# CTHT_0027620 (RNA helicase), Chaetomium thermophilum

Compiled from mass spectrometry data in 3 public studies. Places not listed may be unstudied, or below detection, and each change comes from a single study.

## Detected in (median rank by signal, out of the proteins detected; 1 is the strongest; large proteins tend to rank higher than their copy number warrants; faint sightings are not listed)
cultured cells | #390 of 5000 (1 study)
mycelium | #710 of 3700 (1 study)

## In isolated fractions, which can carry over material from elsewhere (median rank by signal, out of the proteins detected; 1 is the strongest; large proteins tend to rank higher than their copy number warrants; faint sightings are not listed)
cultured cells, high-molecular-weight SEC fractions | #670 of 3000 (1 study)